== Proteins in extracellular vesicles from untreated wild-type mouse embryonic fibroblasts [1-141 of 282] ==

Wild-type mouse embryonic fibroblasts were cultured without a necroptosis stimulus, and the extracellular vesicles they released into the medium were analysed by label-free mass spectrometry. These cells are the control for fibroblasts lacking the small GTPases Rab27a and Rab27b, which help dock multivesicular bodies at the plasma membrane so that exosomes are released.

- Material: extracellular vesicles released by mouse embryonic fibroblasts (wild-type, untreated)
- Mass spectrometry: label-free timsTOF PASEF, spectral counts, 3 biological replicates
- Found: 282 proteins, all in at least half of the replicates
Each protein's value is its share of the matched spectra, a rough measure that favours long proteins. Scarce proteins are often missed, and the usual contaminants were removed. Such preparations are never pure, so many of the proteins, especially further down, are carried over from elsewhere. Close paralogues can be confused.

{"rank": 1, "gene": "Col12a1", "protein id": "Q60847", "name": "Collagen alpha-1(XII) chain", "amount (%)": 9.3, "detected in": "3/3", "annotated in": "secreted and extracellular space"}
{"rank": 2, "gene": "Tnc", "protein id": "Q80YX1", "name": "Tenascin", "amount (%)": 7.9, "detected in": "3/3", "annotated in": "secreted and extracellular space"}
{"rank": 3, "gene": "Fn1", "protein id": "P11276", "name": "Fibronectin", "amount (%)": 6.7, "detected in": "3/3", "annotated in": "secreted and extracellular space"}
{"rank": 4, "gene": "Actb", "protein id": "P60710", "name": "Actin, cytoplasmic 1", "amount (%)": 3.7, "detected in": "3/3", "annotated in": "cytoplasm and cytoskeleton"}
{"rank": 5, "gene": "Thbs1", "protein id": "P35441", "name": "Thrombospondin-1", "amount (%)": 3.1, "detected in": "3/3", "annotated in": "secreted and cell surface"}
{"rank": 6, "gene": "Myh9", "protein id": "Q8VDD5", "name": "Myosin-9", "amount (%)": 2.8, "detected in": "3/3", "annotated in": "cytoplasm and cytoskeleton"}
{"rank": 7, "gene": "Col1a1", "protein id": "P11087", "name": "Collagen alpha-1(I) chain", "amount (%)": 2.5, "detected in": "3/3", "annotated in": "secreted and extracellular space"}
{"rank": 8, "gene": "Aebp1", "protein id": "Q640N1", "name": "Adipocyte enhancer-binding protein 1", "amount (%)": 2.2, "detected in": "3/3", "annotated in": "secreted and cytoplasm"}
{"rank": 9, "gene": "Hspg2", "protein id": "Q05793", "name": "Basement membrane-specific heparan sulfate proteoglycan core protein", "amount (%)": 2.1, "detected in": "3/3", "annotated in": "secreted and extracellular space"}
{"rank": 10, "gene": "Ccdc80", "protein id": "Q8R2G6", "name": "Coiled-coil domain-containing protein 80", "amount (%)": 1.6, "detected in": "3/3", "annotated in": "secreted and extracellular space"}
{"rank": 11, "gene": "Col1a2", "protein id": "Q01149", "name": "Collagen alpha-2(I) chain", "amount (%)": 1.2, "detected in": "3/3", "annotated in": "secreted and extracellular space"}
{"rank": 12, "gene": "Anxa1", "protein id": "P10107", "name": "Annexin A1", "amount (%)": 1.1, "detected in": "3/3", "annotated in": "nucleus and cytoplasm"}
{"rank": 13, "gene": "Anxa2", "protein id": "P07356", "name": "Annexin A2", "amount (%)": 1, "detected in": "3/3", "annotated in": "secreted and extracellular space"}
{"rank": 14, "gene": "Lrp1", "protein id": "Q91ZX7", "name": "Prolow-density lipoprotein receptor-related protein 1", "amount (%)": 1, "detected in": "3/3", "annotated in": "cell membrane and membrane"}
{"rank": 15, "gene": "Apoe", "protein id": "P08226", "name": "Apolipoprotein E", "amount (%)": 0.95, "detected in": "3/3", "annotated in": "secreted and extracellular space"}
{"rank": 16, "gene": "Hsp90ab1", "protein id": "P11499", "name": "Heat shock protein HSP 90-beta", "amount (%)": 0.92, "detected in": "3/3", "annotated in": "cytoplasm and melanosome"}
{"rank": 17, "gene": "Tln1", "protein id": "P26039", "name": "Talin-1", "amount (%)": 0.9, "detected in": "3/3", "annotated in": "cell projection and ruffle membrane"}
{"rank": 18, "gene": "Hspa8", "protein id": "P63017", "name": "Heat shock cognate 71 kDa protein", "amount (%)": 0.84, "detected in": "3/3", "annotated in": "cytoplasm and melanosome"}
{"rank": 19, "gene": "Thbs2", "protein id": "Q03350", "name": "Thrombospondin-2", "amount (%)": 0.83, "detected in": "3/3", "annotated in": ""}
{"rank": 20, "gene": "C3", "protein id": "P01027", "name": "Complement C3", "amount (%)": 0.82, "detected in": "3/3", "annotated in": "secreted and cell surface"}
{"rank": 21, "gene": "Tuba1b", "protein id": "P05213", "name": "Tubulin alpha-1B chain", "amount (%)": 0.74, "detected in": "3/3", "annotated in": "cytoplasm and cytoskeleton"}
{"rank": 22, "gene": "Msn", "protein id": "P26041", "name": "Moesin", "amount (%)": 0.7, "detected in": "3/3", "annotated in": "cell membrane and cytoplasm"}
{"rank": 23, "gene": "Tubb5", "protein id": "P99024", "name": "Tubulin beta-5 chain", "amount (%)": 0.69, "detected in": "3/3", "annotated in": "cytoplasm and cytoskeleton"}
{"rank": 24, "gene": "Gsn", "protein id": "P13020", "name": "Gelsolin", "amount (%)": 0.62, "detected in": "3/3", "annotated in": "cytoplasm and cytoskeleton"}
{"rank": 25, "gene": "Eef1a1", "protein id": "P10126", "name": "Elongation factor 1-alpha 1", "amount (%)": 0.61, "detected in": "3/3", "annotated in": "cytoplasm and nucleus"}
{"rank": 26, "gene": "Cfl1", "protein id": "P18760", "name": "Cofilin-1", "amount (%)": 0.61, "detected in": "3/3", "annotated in": "nucleus and cytoplasm"}
{"rank": 27, "gene": "Serpine2", "protein id": "Q07235", "name": "Glia-derived nexin", "amount (%)": 0.6, "detected in": "3/3", "annotated in": "secreted and extracellular space"}
{"rank": 28, "gene": "Slit2", "protein id": "Q9R1B9", "name": "Slit homolog 2 protein", "amount (%)": 0.6, "detected in": "3/3", "annotated in": "secreted"}
{"rank": 29, "gene": "Gapdh", "protein id": "P16858", "name": "Glyceraldehyde-3-phosphate dehydrogenase", "amount (%)": 0.59, "detected in": "3/3", "annotated in": "cytoplasm and cytosol"}
{"rank": 30, "gene": "Pkm", "protein id": "P52480", "name": "Pyruvate kinase PKM", "amount (%)": 0.54, "detected in": "3/3", "annotated in": "cytoplasm and nucleus"}
{"rank": 31, "gene": "Flna", "protein id": "Q8BTM8", "name": "Filamin-A", "amount (%)": 0.54, "detected in": "3/3", "annotated in": "cytoplasm and cell cortex"}
{"rank": 32, "gene": "Vcl", "protein id": "Q64727", "name": "Vinculin", "amount (%)": 0.54, "detected in": "3/3", "annotated in": "cell membrane and cell junction"}
{"rank": 33, "gene": "Anxa5", "protein id": "P48036", "name": "Annexin A5", "amount (%)": 0.54, "detected in": "3/3", "annotated in": ""}
{"rank": 34, "gene": "Mgp", "protein id": "P19788", "name": "Matrix Gla protein", "amount (%)": 0.54, "detected in": "3/3", "annotated in": "secreted"}
{"rank": 35, "gene": "Postn", "protein id": "Q62009", "name": "Periostin", "amount (%)": 0.53, "detected in": "3/3", "annotated in": "Golgi and secreted"}
{"rank": 36, "gene": "Cltc", "protein id": "Q68FD5", "name": "Clathrin heavy chain 1", "amount (%)": 0.52, "detected in": "3/3", "annotated in": "cytoplasmic vesicle membrane and membrane"}
{"rank": 37, "gene": "Ppia", "protein id": "P17742", "name": "Peptidyl-prolyl cis-trans isomerase A", "amount (%)": 0.52, "detected in": "3/3", "annotated in": "cytoplasm and secreted"}
{"rank": 38, "gene": "Eno1", "protein id": "P17182", "name": "Alpha-enolase", "amount (%)": 0.52, "detected in": "3/3", "annotated in": "cytoplasm and cell membrane"}
{"rank": 39, "gene": "Pdia3", "protein id": "P27773", "name": "Protein disulfide-isomerase A3", "amount (%)": 0.52, "detected in": "3/3", "annotated in": "endoplasmic reticulum and melanosome"}
{"rank": 40, "gene": "Ahcy", "protein id": "P50247", "name": "Adenosylhomocysteinase", "amount (%)": 0.52, "detected in": "3/3", "annotated in": "cytoplasm and melanosome"}
{"rank": 41, "gene": "Fbln2", "protein id": "P37889", "name": "Fibulin-2", "amount (%)": 0.51, "detected in": "3/3", "annotated in": "secreted and extracellular space"}
{"rank": 42, "gene": "Vim", "protein id": "P20152", "name": "Vimentin", "amount (%)": 0.51, "detected in": "3/3", "annotated in": "cytoplasm and cytoskeleton"}
{"rank": 43, "gene": "Hsp90aa1", "protein id": "P07901", "name": "Heat shock protein HSP 90-alpha", "amount (%)": 0.5, "detected in": "3/3", "annotated in": "nucleus and cytoplasm"}
{"rank": 44, "gene": "Spp1", "protein id": "P10923", "name": "Osteopontin", "amount (%)": 0.47, "detected in": "3/3", "annotated in": "secreted"}
{"rank": 45, "gene": "Mfge8", "protein id": "P21956", "name": "Lactadherin", "amount (%)": 0.46, "detected in": "3/3", "annotated in": "membrane and secreted"}
{"rank": 46, "gene": "Nid1", "protein id": "P10493", "name": "Nidogen-1", "amount (%)": 0.4, "detected in": "3/3", "annotated in": "secreted and extracellular space"}
{"rank": 47, "gene": "Slit3", "protein id": "Q9WVB4", "name": "Slit homolog 3 protein", "amount (%)": 0.38, "detected in": "3/3", "annotated in": "secreted"}
{"rank": 48, "gene": "Col5a2", "protein id": "Q3U962", "name": "Collagen alpha-2(V) chain", "amount (%)": 0.37, "detected in": "3/3", "annotated in": "secreted and extracellular space"}
{"rank": 49, "gene": "Cap1", "protein id": "P40124", "name": "Adenylyl cyclase-associated protein 1", "amount (%)": 0.37, "detected in": "3/3", "annotated in": "cell membrane"}
{"rank": 50, "gene": "Tgfbi", "protein id": "P82198", "name": "Transforming growth factor-beta-induced protein ig-h3", "amount (%)": 0.36, "detected in": "3/3", "annotated in": "secreted and extracellular space"}
{"rank": 51, "gene": "Lum", "protein id": "P51885", "name": "Lumican", "amount (%)": 0.35, "detected in": "3/3", "annotated in": "secreted and extracellular space"}
{"rank": 52, "gene": "Pappa", "protein id": "Q8R4K8", "name": "Pappalysin-1", "amount (%)": 0.35, "detected in": "3/3", "annotated in": "secreted"}
{"rank": 53, "gene": "Aldob", "protein id": "Q91Y97", "name": "Fructose-bisphosphate aldolase B", "amount (%)": 0.34, "detected in": "3/3", "annotated in": "cytoplasm and cytosol"}
{"rank": 54, "gene": "Myo1c", "protein id": "Q9WTI7", "name": "Unconventional myosin-Ic", "amount (%)": 0.34, "detected in": "3/3", "annotated in": "cytoplasm and nucleus"}
{"rank": 55, "gene": "Atp1a1", "protein id": "Q8VDN2", "name": "Sodium/potassium-transporting ATPase subunit alpha-1", "amount (%)": 0.33, "detected in": "3/3", "annotated in": "cell membrane and basolateral cell membrane"}
{"rank": 56, "gene": "Itgb1", "protein id": "P09055", "name": "Integrin beta-1", "amount (%)": 0.33, "detected in": "3/3", "annotated in": "cell membrane and cell projection"}
{"rank": 57, "gene": "Comp", "protein id": "Q9R0G6", "name": "Cartilage oligomeric matrix protein", "amount (%)": 0.32, "detected in": "3/3", "annotated in": "secreted and extracellular space"}
{"rank": 58, "gene": "Rgn", "protein id": "Q64374", "name": "Regucalcin", "amount (%)": 0.32, "detected in": "3/3", "annotated in": "cytoplasm"}
{"rank": 59, "gene": "C4b", "protein id": "P01029", "name": "Complement C4-B", "amount (%)": 0.31, "detected in": "3/3", "annotated in": "secreted and cell surface"}
{"rank": 60, "gene": "Rps8", "protein id": "P62242", "name": "Small ribosomal subunit protein eS8", "amount (%)": 0.29, "detected in": "3/3", "annotated in": "cytoplasm and membrane"}
{"rank": 61, "gene": "Serpine1", "protein id": "P22777", "name": "Plasminogen activator inhibitor 1", "amount (%)": 0.28, "detected in": "3/3", "annotated in": "secreted"}
{"rank": 62, "gene": "Col3a1", "protein id": "P08121", "name": "Collagen alpha-1(III) chain", "amount (%)": 0.27, "detected in": "3/3", "annotated in": "secreted and extracellular space"}
{"rank": 63, "gene": "Col5a1", "protein id": "O88207", "name": "Collagen alpha-1(V) chain", "amount (%)": 0.27, "detected in": "3/3", "annotated in": "secreted and extracellular space"}
{"rank": 64, "gene": "Gnai2", "protein id": "P08752", "name": "Guanine nucleotide-binding protein G(i) subunit alpha-2", "amount (%)": 0.27, "detected in": "3/3", "annotated in": "cytoplasm and cytoskeleton"}
{"rank": 65, "gene": "Aldoa", "protein id": "P05064", "name": "Fructose-bisphosphate aldolase A", "amount (%)": 0.26, "detected in": "3/3", "annotated in": "cytoplasm and myofibril"}
{"rank": 66, "gene": "Lox", "protein id": "P28301", "name": "Protein-lysine 6-oxidase", "amount (%)": 0.26, "detected in": "3/3", "annotated in": "secreted and extracellular space"}
{"rank": 67, "gene": "Bhmt", "protein id": "O35490", "name": "Betaine--homocysteine S-methyltransferase 1", "amount (%)": 0.26, "detected in": "3/3", "annotated in": "cytoplasm and cytosol"}
{"rank": 68, "gene": "Myl6", "protein id": "Q60605", "name": "Myosin light polypeptide 6", "amount (%)": 0.26, "detected in": "3/3", "annotated in": ""}
{"rank": 69, "gene": "Serpinf1", "protein id": "P97298", "name": "Pigment epithelium-derived factor", "amount (%)": 0.26, "detected in": "3/3", "annotated in": "secreted and melanosome"}
{"rank": 70, "gene": "Hmgb1", "protein id": "P63158", "name": "High mobility group protein B1", "amount (%)": 0.25, "detected in": "3/3", "annotated in": "nucleus and cytoplasm"}
{"rank": 71, "gene": "Pgk1", "protein id": "P09411", "name": "Phosphoglycerate kinase 1", "amount (%)": 0.24, "detected in": "3/3", "annotated in": "cytoplasm and cytosol"}
{"rank": 72, "gene": "Tpi1", "protein id": "P17751", "name": "Triosephosphate isomerase", "amount (%)": 0.24, "detected in": "3/3", "annotated in": "cytoplasm"}
{"rank": 73, "gene": "Pcolce", "protein id": "Q61398", "name": "Procollagen C-endopeptidase enhancer 1", "amount (%)": 0.23, "detected in": "3/3", "annotated in": "secreted"}
{"rank": 74, "gene": "Phgdh", "protein id": "Q61753", "name": "D-3-phosphoglycerate dehydrogenase", "amount (%)": 0.23, "detected in": "3/3", "annotated in": ""}
{"rank": 75, "gene": "Tubb4b", "protein id": "P68372", "name": "Tubulin beta-4B chain", "amount (%)": 0.23, "detected in": "3/3", "annotated in": "cytoplasm and cytoskeleton"}
{"rank": 76, "gene": "Eef2", "protein id": "P58252", "name": "Elongation factor 2", "amount (%)": 0.23, "detected in": "3/3", "annotated in": "cytoplasm and nucleus"}
{"rank": 77, "gene": "Hsp90b1", "protein id": "P08113", "name": "Endoplasmin", "amount (%)": 0.23, "detected in": "3/3", "annotated in": "endoplasmic reticulum and sarcoplasmic reticulum lumen"}
{"rank": 78, "gene": "Col2a1", "protein id": "P28481", "name": "Collagen alpha-1(II) chain", "amount (%)": 0.22, "detected in": "3/3", "annotated in": "secreted and extracellular space"}
{"rank": 79, "gene": "Psma1", "protein id": "Q9R1P4", "name": "Proteasome subunit alpha type-1", "amount (%)": 0.21, "detected in": "3/3", "annotated in": "cytoplasm and nucleus"}
{"rank": 80, "gene": "H4c1", "protein id": "P62806", "name": "Histone H4", "amount (%)": 0.21, "detected in": "3/3", "annotated in": "nucleus and chromosome"}
{"rank": 81, "gene": "Hspa5", "protein id": "P20029", "name": "Endoplasmic reticulum chaperone BiP", "amount (%)": 0.21, "detected in": "3/3", "annotated in": "endoplasmic reticulum and melanosome"}
{"rank": 82, "gene": "Thy1", "protein id": "P01831", "name": "Thy-1 membrane glycoprotein", "amount (%)": 0.2, "detected in": "3/3", "annotated in": "cell membrane"}
{"rank": 83, "gene": "Ncl", "protein id": "P09405", "name": "Nucleolin", "amount (%)": 0.2, "detected in": "3/3", "annotated in": "nucleus and nucleolus"}
{"rank": 84, "gene": "Ppib", "protein id": "P24369", "name": "Peptidyl-prolyl cis-trans isomerase B", "amount (%)": 0.2, "detected in": "3/3", "annotated in": "endoplasmic reticulum and melanosome"}
{"rank": 85, "gene": "Myh10", "protein id": "Q61879", "name": "Myosin-10", "amount (%)": 0.2, "detected in": "3/3", "annotated in": "cell projection and lamellipodium"}
{"rank": 86, "gene": "Psmb1", "protein id": "O09061", "name": "Proteasome subunit beta type-1", "amount (%)": 0.2, "detected in": "3/3", "annotated in": "cytoplasm and nucleus"}
{"rank": 87, "gene": "Fbln1", "protein id": "Q08879", "name": "Fibulin-1", "amount (%)": 0.2, "detected in": "3/3", "annotated in": "secreted and extracellular space"}
{"rank": 88, "gene": "Bgn", "protein id": "P28653", "name": "Biglycan", "amount (%)": 0.2, "detected in": "3/3", "annotated in": "secreted and extracellular space"}
{"rank": 89, "gene": "Vnn1", "protein id": "Q9Z0K8", "name": "Pantetheinase", "amount (%)": 0.19, "detected in": "3/3", "annotated in": "cell membrane"}
{"rank": 90, "gene": "Cd44", "protein id": "P15379", "name": "CD44 antigen", "amount (%)": 0.19, "detected in": "3/3", "annotated in": "cell membrane and cell projection"}
{"rank": 91, "gene": "Npm1", "protein id": "Q61937", "name": "Nucleophosmin", "amount (%)": 0.18, "detected in": "3/3", "annotated in": "nucleus and nucleolus"}
{"rank": 92, "gene": "Psma7", "protein id": "Q9Z2U0", "name": "Proteasome subunit alpha type-7", "amount (%)": 0.18, "detected in": "3/3", "annotated in": "cytoplasm and nucleus"}
{"rank": 93, "gene": "Loxl2", "protein id": "P58022", "name": "Lysyl oxidase homolog 2", "amount (%)": 0.18, "detected in": "3/3", "annotated in": "secreted and extracellular space"}
{"rank": 94, "gene": "Septin11", "protein id": "Q8C1B7", "name": "Septin-11", "amount (%)": 0.18, "detected in": "3/3", "annotated in": "cytoplasm and cytoskeleton"}
{"rank": 95, "gene": "Eif4a1", "protein id": "P60843", "name": "Eukaryotic initiation factor 4A-I", "amount (%)": 0.18, "detected in": "3/3", "annotated in": "cytoplasm and perinuclear region"}
{"rank": 96, "gene": "Vcp", "protein id": "Q01853", "name": "Transitional endoplasmic reticulum ATPase", "amount (%)": 0.18, "detected in": "3/3", "annotated in": "cytoplasm and cytosol"}
{"rank": 97, "gene": "H2bc9", "protein id": "Q64478", "name": "Histone H2B type 1-H", "amount (%)": 0.17, "detected in": "3/3", "annotated in": "nucleus and chromosome"}
{"rank": 98, "gene": "AMY1A", "protein id": "P04745", "name": "Alpha-amylase 1", "amount (%)": 0.17, "detected in": "3/3", "annotated in": ""}
{"rank": 99, "gene": "Tg", "protein id": "O08710", "name": "Thyroglobulin", "amount (%)": 0.17, "detected in": "3/3", "annotated in": "secreted"}
{"rank": 100, "gene": "Sparc", "protein id": "P07214", "name": "SPARC", "amount (%)": 0.17, "detected in": "3/3", "annotated in": "secreted and extracellular space"}
{"rank": 101, "gene": "Ywhae", "protein id": "P62259", "name": "14-3-3 protein epsilon", "amount (%)": 0.17, "detected in": "3/3", "annotated in": "nucleus and cytoplasm"}
{"rank": 102, "gene": "Pgam1", "protein id": "Q9DBJ1", "name": "Phosphoglycerate mutase 1", "amount (%)": 0.17, "detected in": "3/3", "annotated in": ""}
{"rank": 103, "gene": "Naca", "protein id": "P70670", "name": "Nascent polypeptide-associated complex subunit alpha, muscle-specific form", "amount (%)": 0.17, "detected in": "3/3", "annotated in": "cytoplasm and nucleus"}
{"rank": 104, "gene": "Actg1", "protein id": "P63260", "name": "Actin, cytoplasmic 2", "amount (%)": 0.16, "detected in": "3/3", "annotated in": "cytoplasm and cytoskeleton"}
{"rank": 105, "gene": "Rps11", "protein id": "P62281", "name": "Small ribosomal subunit protein uS17", "amount (%)": 0.16, "detected in": "3/3", "annotated in": "cytoplasm and nucleus"}
{"rank": 106, "gene": "Galk1", "protein id": "Q9R0N0", "name": "Galactokinase", "amount (%)": 0.16, "detected in": "3/3", "annotated in": ""}
{"rank": 107, "gene": "Smoc1", "protein id": "Q8BLY1", "name": "SPARC-related modular calcium-binding protein 1", "amount (%)": 0.16, "detected in": "2/3", "annotated in": "secreted and extracellular space"}
{"rank": 108, "gene": "Wdr1", "protein id": "O88342", "name": "WD repeat-containing protein 1", "amount (%)": 0.16, "detected in": "3/3", "annotated in": "cytoplasm and cytoskeleton"}
{"rank": 109, "gene": "Rpl4", "protein id": "Q9D8E6", "name": "Large ribosomal subunit protein uL4", "amount (%)": 0.15, "detected in": "3/3", "annotated in": "cytoplasm"}
{"rank": 110, "gene": "Anxa6", "protein id": "P14824", "name": "Annexin A6", "amount (%)": 0.15, "detected in": "3/3", "annotated in": "cytoplasm and melanosome"}
{"rank": 111, "gene": "Sdcbp", "protein id": "O08992", "name": "Syntenin-1", "amount (%)": 0.15, "detected in": "3/3", "annotated in": "cell junction and focal adhesion"}
{"rank": 112, "gene": "Myadm", "protein id": "O35682", "name": "Myeloid-associated differentiation marker", "amount (%)": 0.15, "detected in": "3/3", "annotated in": "membrane"}
{"rank": 113, "gene": "Ftl1", "protein id": "P29391", "name": "Ferritin light chain 1", "amount (%)": 0.15, "detected in": "3/3", "annotated in": "cytoplasm and cytoplasmic vesicle"}
{"rank": 114, "gene": "Rap1b", "protein id": "Q99JI6", "name": "Ras-related protein Rap-1b", "amount (%)": 0.15, "detected in": "3/3", "annotated in": "cell membrane and cytoplasm"}
{"rank": 115, "gene": "Ywhaz", "protein id": "P63101", "name": "14-3-3 protein zeta/delta", "amount (%)": 0.15, "detected in": "3/3", "annotated in": "cytoplasm and melanosome"}
{"rank": 116, "gene": "H2ac4", "protein id": "C0HKE1", "name": "Histone H2A type 1-B", "amount (%)": 0.15, "detected in": "3/3", "annotated in": "nucleus and chromosome"}
{"rank": 117, "gene": "Col6a1", "protein id": "Q04857", "name": "Collagen alpha-1(VI) chain", "amount (%)": 0.15, "detected in": "3/3", "annotated in": "secreted and extracellular space"}
{"rank": 118, "gene": "Actn1", "protein id": "Q7TPR4", "name": "Alpha-actinin-1", "amount (%)": 0.14, "detected in": "3/3", "annotated in": "cytoplasm and cytoskeleton"}
{"rank": 119, "gene": "Gpc4", "protein id": "P51655", "name": "Glypican-4", "amount (%)": 0.14, "detected in": "3/3", "annotated in": "cell membrane and secreted"}
{"rank": 120, "gene": "Mat2a", "protein id": "Q3THS6", "name": "S-adenosylmethionine synthase isoform type-2", "amount (%)": 0.14, "detected in": "3/3", "annotated in": ""}
{"rank": 121, "gene": "Psma5", "protein id": "Q9Z2U1", "name": "Proteasome subunit alpha type-5", "amount (%)": 0.14, "detected in": "3/3", "annotated in": "cytoplasm and nucleus"}
{"rank": 122, "gene": "Ywhag", "protein id": "P61982", "name": "14-3-3 protein gamma", "amount (%)": 0.14, "detected in": "3/3", "annotated in": "cytoplasm and cytosol"}
{"rank": 123, "gene": "Timp2", "protein id": "P25785", "name": "Metalloproteinase inhibitor 2", "amount (%)": 0.13, "detected in": "3/3", "annotated in": "secreted"}
{"rank": 124, "gene": "Cdc42", "protein id": "P60766", "name": "Cell division control protein 42 homolog", "amount (%)": 0.13, "detected in": "3/3", "annotated in": "cell membrane and midbody"}
{"rank": 125, "gene": "Septin7", "protein id": "O55131", "name": "Septin-7", "amount (%)": 0.13, "detected in": "3/3", "annotated in": "cytoplasm and chromosome"}
{"rank": 126, "gene": "Prss23", "protein id": "Q9D6X6", "name": "Serine protease 23", "amount (%)": 0.13, "detected in": "3/3", "annotated in": "secreted"}
{"rank": 127, "gene": "Mat1a", "protein id": "Q91X83", "name": "S-adenosylmethionine synthase isoform type-1", "amount (%)": 0.13, "detected in": "3/3", "annotated in": ""}
{"rank": 128, "gene": "Ctsz", "protein id": "Q9WUU7", "name": "Cathepsin Z", "amount (%)": 0.13, "detected in": "3/3", "annotated in": "lysosome"}
{"rank": 129, "gene": "Tfrc", "protein id": "Q62351", "name": "Transferrin receptor protein 1", "amount (%)": 0.13, "detected in": "3/3", "annotated in": "cell membrane and melanosome"}
{"rank": 130, "gene": "Pdcd6ip", "protein id": "Q9WU78", "name": "Programmed cell death 6-interacting protein", "amount (%)": 0.13, "detected in": "2/3", "annotated in": "cytoplasm and cytosol"}
{"rank": 131, "gene": "Psmd2", "protein id": "Q8VDM4", "name": "26S proteasome non-ATPase regulatory subunit 2", "amount (%)": 0.13, "detected in": "3/3", "annotated in": ""}
{"rank": 132, "gene": "Psma6", "protein id": "Q9QUM9", "name": "Proteasome subunit alpha type-6", "amount (%)": 0.13, "detected in": "3/3", "annotated in": "cytoplasm and nucleus"}
{"rank": 133, "gene": "Anxa4", "protein id": "P97429", "name": "Annexin A4", "amount (%)": 0.12, "detected in": "3/3", "annotated in": "zymogen granule membrane"}
{"rank": 134, "gene": "Farp1", "protein id": "F8VPU2", "name": "FERM, ARHGEF and pleckstrin domain-containing protein 1", "amount (%)": 0.12, "detected in": "3/3", "annotated in": "cell membrane and synapse"}
{"rank": 135, "gene": "Serpinh1", "protein id": "P19324", "name": "Serpin H1", "amount (%)": 0.12, "detected in": "3/3", "annotated in": "endoplasmic reticulum"}
{"rank": 136, "gene": "Kpnb1", "protein id": "P70168", "name": "Importin subunit beta-1", "amount (%)": 0.12, "detected in": "3/3", "annotated in": "cytoplasm and nucleus"}
{"rank": 137, "gene": "Dpys", "protein id": "Q9EQF5", "name": "Dihydropyrimidinase", "amount (%)": 0.12, "detected in": "3/3", "annotated in": ""}
{"rank": 138, "gene": "Ywhah", "protein id": "P68510", "name": "14-3-3 protein eta", "amount (%)": 0.12, "detected in": "3/3", "annotated in": "cytoplasm"}
{"rank": 139, "gene": "Vat1", "protein id": "Q62465", "name": "Synaptic vesicle membrane protein VAT-1 homolog", "amount (%)": 0.12, "detected in": "3/3", "annotated in": "cytoplasm and mitochondrion"}
{"rank": 140, "gene": "Iqgap1", "protein id": "Q9JKF1", "name": "Ras GTPase-activating-like protein IQGAP1", "amount (%)": 0.11, "detected in": "3/3", "annotated in": "cell membrane and nucleus"}
{"rank": 141, "gene": "Anxa3", "protein id": "O35639", "name": "Annexin A3", "amount (%)": 0.11, "detected in": "3/3", "annotated in": ""}

Extracellular matrix components predominate, including collagen XII, tenascin, fibronectin, thrombospondin-1 and perlecan (Hspg2), as expected for fibroblast-conditioned medium. Vesicle-associated proteins appear further down, among them annexins A1, A2 and A5, lactadherin (Mfge8), clathrin and EHD1. Complement C3 and apolipoprotein E could come partly from the cells and partly from serum in the medium.